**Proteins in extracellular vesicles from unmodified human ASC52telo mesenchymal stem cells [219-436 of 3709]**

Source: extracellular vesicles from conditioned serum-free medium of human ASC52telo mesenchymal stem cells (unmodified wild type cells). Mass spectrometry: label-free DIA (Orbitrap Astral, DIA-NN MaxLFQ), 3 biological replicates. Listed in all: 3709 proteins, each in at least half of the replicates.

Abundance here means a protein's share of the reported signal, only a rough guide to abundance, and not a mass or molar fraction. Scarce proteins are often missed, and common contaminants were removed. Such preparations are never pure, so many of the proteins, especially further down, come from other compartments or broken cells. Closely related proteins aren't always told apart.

219. PLOD3 (Multifunctional procollagen lysine hydroxylase and glycosyltransferase LH3)	0.065%, usual location: rough endoplasmic reticulum and endoplasmic reticulum
220. EIF5A2/EIF5A/EIF5AL1 (Eukaryotic translation initiation factor 5A-2)	0.065%, usual location: cytoplasm and nucleus
221. PSMB4 (Proteasome subunit beta type-4)	0.064%, usual location: cytoplasm and nucleus
222. IGFBP5 (Insulin-like growth factor-binding protein 5)	0.063%, usual location: secreted and cytoplasm
223. MYH9 (Myosin-9)	0.063%, usual location: cytoplasm and cytoskeleton
224. GNB1/GNB3/GNB2 (Guanine nucleotide-binding protein G(I)/G(S)/G(T) subunit beta-1)	0.063%
225. CSPG4 (Chondroitin sulfate proteoglycan 4)	0.063%, usual location: cell membrane and apical cell membrane
226. ADAM10 (Disintegrin and metalloproteinase domain-containing protein 10)	0.062%, usual location: cell membrane and Golgi
227. PSME2 (Proteasome activator complex subunit 2)	0.062%
228. ARPC2 (Actin-related protein 2/3 complex subunit 2)	0.062%, usual location: cytoplasm and cytoskeleton
229. LRP1 (Prolow-density lipoprotein receptor-related protein 1)	0.061%, usual location: cell membrane and membrane
230. PLOD1 (Procollagen-lysine,2-oxoglutarate 5-dioxygenase 1)	0.061%, usual location: rough endoplasmic reticulum membrane
231. PSMA2 (Proteasome subunit alpha type-2)	0.061%, usual location: cytoplasm and nucleus
232. PSMB7 (Proteasome subunit beta type-7)	0.06%, usual location: cytoplasm and nucleus
233. ACTR3 (Actin-related protein 3)	0.06%, usual location: cytoplasm and cytoskeleton
234. CRYAB (Alpha-crystallin B chain)	0.06%, usual location: cytoplasm and nucleus
235. PRDX1 (Peroxiredoxin-1)	0.06%, usual location: cytoplasm and melanosome
236. SH3BGRL3 (SH3 domain-binding glutamic acid-rich-like protein 3)	0.059%, usual location: cytoplasm and cytosol
237. VASN (Vasorin)	0.059%, usual location: membrane and secreted
238. APLP2 (Amyloid beta precursor like protein 2)	0.059%, usual location: cell membrane and nucleus
239. OLFML1 (Olfactomedin-like protein 1)	0.059%, usual location: secreted
240. ARPC5 (Actin-related protein 2/3 complex subunit 5)	0.058%, usual location: cytoplasm and cytoskeleton
241. RPLP2 (Large ribosomal subunit protein P2)	0.058%
242. DPYSL2 (Dihydropyrimidinase-related protein 2)	0.058%, usual location: cytoplasm and cytosol
243. COL7A1 (Collagen alpha-1(VII) chain)	0.058%, usual location: secreted and extracellular space
244. EEF1G (Elongation factor 1-gamma)	0.057%
245. PAM (Peptidyl-glycine alpha-amidating monooxygenase)	0.057%, usual location: cytoplasmic vesicle and secretory vesicle membrane
246. VEGFC (Vascular endothelial growth factor C)	0.057%, usual location: secreted
247. UGGT1 (UDP-glucose:glycoprotein glucosyltransferase 1)	0.056%, usual location: endoplasmic reticulum
248. RPL12 (Large ribosomal subunit protein uL11)	0.056%, usual location: cytoplasm
249. TFPI (Tissue factor pathway inhibitor)	0.056%, usual location: secreted and microsome membrane
250. ARPC1B (Actin-related protein 2/3 complex subunit 1B)	0.055%, usual location: cytoplasm and cytoskeleton
251. PAK1IP1 (p21-activated protein kinase-interacting protein 1)	0.055%, usual location: nucleus and nucleolus
252. ACLY (ATP-citrate synthase)	0.055%, usual location: cytoplasm and cytosol
253. APMAP (Adipocyte plasma membrane-associated protein)	0.054%, usual location: membrane
254. GDI2 (Rab GDP dissociation inhibitor beta)	0.054%, usual location: cytoplasm and membrane
255. PSMB5 (Proteasome subunit beta type-5)	0.053%, usual location: cytoplasm and nucleus
256. PLOD2 (Procollagen-lysine,2-oxoglutarate 5-dioxygenase 2)	0.053%, usual location: rough endoplasmic reticulum membrane
257. NUCB2 (Nucleobindin-2)	0.053%, usual location: Golgi and membrane
258. GGH (Gamma-glutamyl hydrolase)	0.053%, usual location: secreted and extracellular space
259. U2SURP (U2 snRNP-associated SURP motif-containing protein)	0.052%, usual location: nucleus
260. EXT2 (Exostosin-2)	0.052%, usual location: Golgi and endoplasmic reticulum
261. CCT8 (T-complex protein 1 subunit theta)	0.052%, usual location: cytoplasm and cytoskeleton
262. CD9 (CD9 antigen)	0.052%, usual location: cell membrane and membrane
263. SNED1 (Sushi, nidogen and EGF-like domain-containing protein 1)	0.052%, usual location: secreted and extracellular space
264. S100A10 (Protein S100-A10)	0.051%
265. YWHAB (14-3-3 protein beta/alpha)	0.051%, usual location: cytoplasm and melanosome
266. SRPX2 (Sushi repeat-containing protein SRPX2)	0.051%, usual location: secreted and cytoplasm
267. LAMB2 (Laminin subunit beta-2)	0.051%, usual location: secreted and extracellular space
268. SNRPB/SNRPN (Small nuclear ribonucleoprotein-associated proteins B and B')	0.051%, usual location: cytoplasm and cytosol
269. PSMB6 (Proteasome subunit beta type-6)	0.051%, usual location: cytoplasm and nucleus
270. GREM1 (Gremlin-1)	0.051%, usual location: secreted
271. PGAM1 (Phosphoglycerate mutase 1)	0.05%
272. NRP1 (Neuropilin-1)	0.05%, usual location: secreted and mitochondrion
273. WDR1 (WD repeat-containing protein 1)	0.05%, usual location: cytoplasm and cytoskeleton
274. ISLR (Immunoglobulin superfamily containing leucine-rich repeat protein)	0.05%, usual location: secreted
275. PTGFRN (Prostaglandin F2 receptor negative regulator)	0.05%, usual location: endoplasmic reticulum and Golgi
276. CCBE1 (Collagen and calcium-binding EGF domain-containing protein 1)	0.049%, usual location: secreted
277. TAGLN (Transgelin)	0.049%, usual location: cytoplasm
278. NUDC (Nuclear migration protein nudC)	0.049%, usual location: cytoplasm and cytoskeleton
279. CORO1C (Coronin-1C)	0.048%, usual location: cell membrane and cell projection
280. CRTAP (Cartilage-associated protein)	0.048%, usual location: secreted and extracellular space
281. EXT1 (Exostosin-1)	0.048%, usual location: Golgi and endoplasmic reticulum
282. CFB (Complement factor B)	0.048%, usual location: secreted and cell surface
283. PRKCSH (Glucosidase 2 subunit beta)	0.048%, usual location: endoplasmic reticulum
284. ANXA6 (Annexin A6)	0.047%, usual location: cytoplasm and melanosome
285. ANGPTL6/ANGPTL2 (Angiopoietin-related protein 6)	0.046%, usual location: secreted
286. COL16A1 (Collagen alpha-1(XVI) chain)	0.046%, usual location: secreted and extracellular space
287. CHI3L1 (Chitinase-3-like protein 1)	0.046%, usual location: secreted and extracellular space
288. HDGF (Hepatoma-derived growth factor)	0.046%, usual location: nucleus and cytoplasm
289. CALD1 (Caldesmon)	0.046%, usual location: cytoplasm and cytoskeleton
290. MMP1 (Interstitial collagenase)	0.045%, usual location: secreted and extracellular space
291. S100A11 (Protein S100-A11)	0.045%, usual location: cytoplasm and nucleus
292. BASP1 (Brain acid soluble protein 1)	0.045%, usual location: cell membrane and cell projection
293. RCN1 (Reticulocalbin-1)	0.045%, usual location: endoplasmic reticulum
294. CAPZB (F-actin-capping protein subunit beta)	0.045%, usual location: cytoplasm and cytoskeleton
295. TNXB (Tenascin-X)	0.045%, usual location: secreted and extracellular space
296. CD248 (Endosialin)	0.044%, usual location: membrane
297. GNAI2 (Guanine nucleotide-binding protein G(i) subunit alpha-2)	0.044%, usual location: cytoplasm and cytoskeleton
298. MARCKS (Myristoylated alanine-rich C-kinase substrate)	0.044%, usual location: cell membrane and cytoplasm
299. PPL (Periplakin)	0.044%, usual location: cell junction and desmosome
300. EWSR1 (RNA-binding protein EWS)	0.043%, usual location: nucleus and cytoplasm
301. PSG5 (Pregnancy-specific beta-1-glycoprotein 5)	0.043%, usual location: secreted
302. CCN5 (CCN family member 5)	0.043%, usual location: secreted
303. S100A13 (Protein S100-A13)	0.043%, usual location: cytoplasm and secreted
304. CXCL12 (Stromal cell-derived factor 1)	0.043%, usual location: secreted
305. TSPAN4 (Tetraspanin-4)	0.043%, usual location: cell membrane
306. LAMP1 (Lysosome-associated membrane glycoprotein 1)	0.043%, usual location: lysosome and endosome membrane
307. FASN (Fatty acid synthase)	0.042%, usual location: cytoplasm and melanosome
308. CDH23 (Cadherin-23)	0.042%, usual location: cell membrane
309. SFPQ (Splicing factor, proline- and glutamine-rich)	0.042%, usual location: nucleus and cytoplasm
310. TPT1 (TPT1-like protein)	0.042%
311. CDH2 (Cadherin-2)	0.041%, usual location: cell membrane and sarcolemma
312. RPS3 (Small ribosomal subunit protein uS3)	0.041%, usual location: cytoplasm and nucleus
313. IGF2R (Cation-independent mannose-6-phosphate receptor)	0.041%, usual location: Golgi and endosome membrane
314. TXNDC5 (Thioredoxin domain-containing protein 5)	0.041%, usual location: endoplasmic reticulum
315. MAP1B (Microtubule-associated protein 1B)	0.04%, usual location: cytoplasm and cytoskeleton
316. MXRA5 (Matrix-remodeling-associated protein 5)	0.04%, usual location: secreted
317. YWHAG (14-3-3 protein gamma)	0.04%, usual location: cytoplasm and cytosol
318. EEF1D (Elongation factor 1-delta)	0.04%, usual location: nucleus
319. HMGA1 (High mobility group protein HMG-I/HMG-Y)	0.04%, usual location: nucleus and chromosome
320. FEN1 (Flap endonuclease 1)	0.04%, usual location: nucleus and nucleolus
321. TNFAIP6 (Tumor necrosis factor-inducible gene 6 protein)	0.039%, usual location: secreted
322. GANAB (Neutral alpha-glucosidase AB)	0.039%, usual location: endoplasmic reticulum and Golgi
323. SDC4 (Syndecan-4)	0.039%, usual location: membrane and secreted
324. PTMA (Prothymosin alpha)	0.039%, usual location: nucleus
325. PDCD6IP (Programmed cell death 6-interacting protein)	0.039%, usual location: cytoplasm and cytosol
326. VPS26A (Vacuolar protein sorting-associated protein 26A)	0.039%, usual location: cytoplasm and endosome membrane
327. STMN1 (Stathmin)	0.038%, usual location: cytoplasm and cytoskeleton
328. EIF4B (Eukaryotic translation initiation factor 4B)	0.038%
329. MIF (Macrophage migration inhibitory factor)	0.038%, usual location: secreted and cytoplasm
330. ADAMTSL1 (ADAMTS-like protein 1)	0.038%, usual location: secreted and extracellular space
331. GRN (Progranulin)	0.038%, usual location: secreted and lysosome
332. METRNL (Meteorin-like protein)	0.037%, usual location: secreted
333. RCN3 (Reticulocalbin-3)	0.037%, usual location: endoplasmic reticulum
334. EIF4A1/EIF4A2 (Eukaryotic initiation factor 4A-I)	0.037%, usual location: cytoplasm and perinuclear region
335. TFG (Protein TFG)	0.037%, usual location: endoplasmic reticulum
336. RPLP0/RPLP0P6 (Large ribosomal subunit protein uL10)	0.037%, usual location: nucleus and cytoplasm
337. GPI (Glucose-6-phosphate isomerase)	0.037%, usual location: cytoplasm and secreted
338. PSG6/PSG4/PSG9 (Pregnancy-specific beta-1-glycoprotein 6)	0.036%, usual location: secreted
339. KTN1 (Kinectin)	0.036%, usual location: endoplasmic reticulum
340. FSCN1 (Fascin)	0.036%, usual location: cytoplasm and cytosol
341. SEC23A (Protein transport protein Sec23A)	0.036%, usual location: cytoplasmic vesicle and copii-coated vesicle membrane
342. MYL9 (Myosin regulatory light polypeptide 9)	0.036%, usual location: cytoplasm and cytoskeleton
343. IQGAP1 (Ras GTPase-activating-like protein IQGAP1)	0.036%, usual location: cell membrane and nucleus
344. PARK7 (Parkinson disease protein 7)	0.036%, usual location: cell membrane and cytoplasm
345. RACK1 (Small ribosomal subunit protein RACK1)	0.036%, usual location: cell membrane and cytoplasm
346. NT5E (5'-nucleotidase)	0.035%, usual location: cell membrane
347. UBR4 (E3 ubiquitin-protein ligase UBR4)	0.035%, usual location: cytoplasm and cytoskeleton
348. TKT (Transketolase)	0.035%
349. COL8A1 (Collagen alpha-1(VIII) chain)	0.035%, usual location: secreted and extracellular space
350. ARHGDIA (Rho GDP-dissociation inhibitor 1)	0.035%, usual location: cytoplasm
351. S100A16 (Protein S100-A16)	0.035%, usual location: nucleus and nucleolus
352. HUWE1 (E3 ubiquitin-protein ligase HUWE1)	0.035%, usual location: cytoplasm and nucleus
353. PLAU (Urokinase-type plasminogen activator)	0.035%, usual location: secreted
354. FKBP9 (Peptidyl-prolyl cis-trans isomerase FKBP9)	0.035%, usual location: endoplasmic reticulum
355. PGD (6-phosphogluconate dehydrogenase, decarboxylating)	0.035%, usual location: cytoplasm
356. SOD1 (Superoxide dismutase [Cu-Zn])	0.035%, usual location: cytoplasm and nucleus
357. TRA2B (Transformer-2 protein homolog beta)	0.034%, usual location: nucleus
358. PLS3 (Plastin-3)	0.034%, usual location: cytoplasm
359. PSMB9 (Proteasome subunit beta type-9)	0.034%, usual location: cytoplasm and nucleus
360. MYL12A/MYL12B (Myosin regulatory light chain 12A)	0.034%
361. CCT5 (T-complex protein 1 subunit epsilon)	0.034%, usual location: cytoplasm and cytoskeleton
362. NCL (Nucleolin)	0.033%, usual location: nucleus and nucleolus
363. COPB2 (Coatomer subunit beta')	0.033%, usual location: cytoplasm and cytosol
364. HNRNPK (Heterogeneous nuclear ribonucleoprotein K)	0.033%, usual location: cytoplasm and nucleus
365. CTSC (Dipeptidyl peptidase 1)	0.033%, usual location: lysosome
366. TUBB (Tubulin beta chain)	0.033%, usual location: cytoplasm and cytoskeleton
367. B4GALT1 (Beta-1,4-galactosyltransferase 1)	0.033%, usual location: Golgi and cell membrane
368. RAN (GTP-binding nuclear protein Ran)	0.033%, usual location: nucleus and cytoplasm
369. PROS1 (Vitamin K-dependent protein S)	0.033%, usual location: secreted
370. TGFB1 (Transforming growth factor beta-1 proprotein)	0.032%, usual location: secreted and extracellular space
371. MT2A/MT1M/MT1X/… (Metallothionein-2)	0.032%
372. TAGLN2 (Transgelin-2)	0.032%
373. ALDOC (Fructose-bisphosphate aldolase C)	0.032%
374. RPL23A (Large ribosomal subunit protein uL23)	0.032%, usual location: cytoplasm and nucleus
375. RAB14 (Ras-related protein Rab-14)	0.032%, usual location: recycling endosome and early endosome membrane
376. MATN2 (Matrilin-2)	0.032%, usual location: secreted
377. CFH (Complement factor H)	0.032%, usual location: secreted
378. RTN4 (Reticulon-4)	0.032%, usual location: endoplasmic reticulum and cell membrane
379. XRCC6 (X-ray repair cross-complementing protein 6)	0.032%, usual location: nucleus and chromosome
380. TMF1 (TATA element modulatory factor)	0.032%, usual location: cytoplasm and nucleus
381. PSMD1 (26S proteasome non-ATPase regulatory subunit 1)	0.031%
382. RAB1A/RAB1B (Ras-related protein Rab-1A)	0.031%, usual location: Golgi and endoplasmic reticulum
383. CCN1 (CCN family member 1)	0.031%, usual location: secreted
384. PYGL/PYGM/PYGB (Glycogen phosphorylase, liver form)	0.031%, usual location: cytoplasm and cytosol
385. CTSA (Lysosomal protective protein)	0.031%, usual location: lysosome
386. SYNCRIP (Heterogeneous nuclear ribonucleoprotein Q)	0.031%, usual location: cytoplasm and microsome
387. DKK1 (Dickkopf-related protein 1)	0.031%, usual location: secreted
388. PEBP1 (Phosphatidylethanolamine-binding protein 1)	0.031%, usual location: cytoplasm
389. OAF (Out at first protein homolog)	0.03%
390. HGF (Hepatocyte growth factor)	0.03%
391. ITGB1 (Integrin beta-1)	0.03%, usual location: cell membrane and cell projection
392. MRC2 (C-type mannose receptor 2)	0.03%, usual location: membrane
393. BMP1 (Bone morphogenetic protein 1)	0.03%, usual location: Golgi and secreted
394. TMSB10 (Thymosin beta-10)	0.03%, usual location: cytoplasm and cytoskeleton
395. CAVIN1 (Caveolae-associated protein 1)	0.03%, usual location: membrane and caveola
396. CD151 (CD151 antigen)	0.029%, usual location: cell membrane
397. NONO (Non-POU domain-containing octamer-binding protein)	0.029%, usual location: nucleus and nucleolus
398. EZR (Ezrin)	0.029%, usual location: apical cell membrane and cell projection
399. RNASE4 (Ribonuclease 4)	0.029%, usual location: secreted
400. CLIC1 (Chloride intracellular channel protein 1)	0.029%, usual location: nucleus and cytoplasm
401. LOXL3 (Lysyl oxidase homolog 3)	0.029%, usual location: secreted and extracellular space
402. FUS (RNA-binding protein FUS)	0.028%, usual location: nucleus
403. VCL (Vinculin)	0.028%, usual location: cell membrane and cell junction
404. SUB1 (Activated RNA polymerase II transcriptional coactivator p15)	0.028%, usual location: nucleus
405. SEMA7A (Semaphorin-7A)	0.028%, usual location: cell membrane
406. PSMB8 (Proteasome subunit beta type-8)	0.028%, usual location: cytoplasm and nucleus
407. TTN (Titin)	0.028%, usual location: cytoplasm and nucleus
408. PA2G4 (Proliferation-associated protein 2G4)	0.028%, usual location: cytoplasm and nucleus
409. COTL1 (Coactosin-like protein)	0.028%, usual location: cytoplasm and cytoskeleton
410. FKBP3 (Peptidyl-prolyl cis-trans isomerase FKBP3)	0.028%, usual location: nucleus
411. TBCA (Tubulin-specific chaperone A)	0.028%, usual location: cytoplasm and cytoskeleton
412. FKBP1A (Peptidyl-prolyl cis-trans isomerase FKBP1A)	0.028%, usual location: cytoplasm and cytosol
413. STRBP (Spermatid perinuclear RNA-binding protein)	0.028%, usual location: cytoplasm
414. PLCH1 (1-phosphatidylinositol 4,5-bisphosphate phosphodiesterase eta-1)	0.028%, usual location: cytoplasm and membrane
415. CCT2 (T-complex protein 1 subunit beta)	0.028%, usual location: cytoplasm
416. ATP5IF1 (ATPase inhibitor, mitochondrial)	0.027%, usual location: mitochondrion
417. ALYREF (THO complex subunit 4)	0.027%, usual location: nucleus and cytoplasm
418. CEMIP (Cell migration-inducing and hyaluronan-binding protein)	0.027%, usual location: nucleus and cytoplasm
419. CD109 (CD109 antigen)	0.027%, usual location: cell membrane
420. FTH1 (Ferritin heavy chain)	0.027%, usual location: cytoplasm and lysosome
421. LASP1 (LIM and SH3 domain protein 1)	0.026%, usual location: cytoplasm and cell cortex
422. DPYSL3 (Dihydropyrimidinase-related protein 3)	0.026%, usual location: cytoplasm and cell projection
423. CHID1 (Chitinase domain-containing protein 1)	0.026%, usual location: secreted and lysosome
424. NME1 (Nucleoside diphosphate kinase A)	0.026%, usual location: cytoplasm and nucleus
425. H1-5 (Histone H1.5)	0.026%, usual location: nucleus and chromosome
426. ANPEP (Aminopeptidase N)	0.026%, usual location: cell membrane
427. VIT (Vitrin)	0.026%, usual location: secreted and extracellular space
428. RPS11 (Small ribosomal subunit protein uS17)	0.026%, usual location: cytoplasm and nucleus
429. SPECC1L (Cytospin-A)	0.025%, usual location: cytoplasm and cytoskeleton
430. CNOT3 (CCR4-NOT transcription complex subunit 3)	0.025%, usual location: cytoplasm and nucleus
431. SEPTIN2 (Septin-2)	0.025%, usual location: cytoplasm and cytoskeleton
432. ITGB5 (Integrin beta-5)	0.025%, usual location: cell membrane
433. PDAP1 (28 kDa heat- and acid-stable phosphoprotein)	0.025%
434. PSMC3 (26S proteasome regulatory subunit 6A)	0.025%, usual location: cytoplasm and nucleus
435. SETSIP/SET (Protein SETSIP)	0.025%, usual location: cytoplasm and nucleus
436. MAP1LC3B/MAP1LC3B2/MAP1LC3A (Microtubule-associated protein 1 light chain 3 beta)	0.025%, usual location: cytoplasmic vesicle and autophagosome membrane